## FAM162A, Protein FAM162A, Equus caballus

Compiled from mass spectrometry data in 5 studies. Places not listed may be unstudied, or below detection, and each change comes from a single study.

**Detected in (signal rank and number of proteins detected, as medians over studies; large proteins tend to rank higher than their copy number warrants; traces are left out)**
* right ventricle; no. 460 of 4600 (1 study)
* left ventricle; no. 690 of 3600 (2 studies, 420 to 950)
* left atrium; no. 830 of 3800 (2 studies, 480 to 1200)
* right atrium; no. 860 of 3900 (2 studies, 530 to 1200)
* articular cartilage; no. 1100 of 3000 (1 study)
* deep digital flexor tendon; no. 1600 of 3900 (1 study)
* superficial digital flexor tendon; no. 1800 of 4600 (1 study)
* myofibroblasts; no. 1700 of 3200 (1 study)
* common digital extensor tendon; no. 2000 of 3800 (1 study)